Title: betB NAD/NADP-dependent betaine aldehyde dehydrogenase in Pseudomonas aeruginosa

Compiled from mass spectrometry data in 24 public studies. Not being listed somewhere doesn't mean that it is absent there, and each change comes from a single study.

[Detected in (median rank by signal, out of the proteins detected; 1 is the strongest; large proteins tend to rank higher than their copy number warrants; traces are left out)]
cultured cells (Pseudomonas aeruginosa with Pseudomonas phage WCHPA-P1): #220 of 3400 (1 study)
cultured cells: #420 of 2700 (18 studies, middle half 280 to 570)
cultured cells (Pseudomonas aeruginosa with Pseudomonas phage phiKZ): #460 of 3000 (2 studies, 320 to 600)
intracellular in epithelial cells (Pseudomonas aeruginosa with Homo sapiens): #560 of 4200 (1 study)
pellicle biofilm: #750 of 1800 (1 study)

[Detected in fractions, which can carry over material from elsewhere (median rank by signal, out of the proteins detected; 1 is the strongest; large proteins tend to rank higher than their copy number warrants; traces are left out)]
cultured cells, cell surface: #170 of 930 (1 study)
cultured cells, membranes: #550 of 3600 (1 study)
cultured cells, soluble fraction: #570 of 2200 (1 study)
cultured cells, extracellular vesicles: #540 of 1800 (1 study)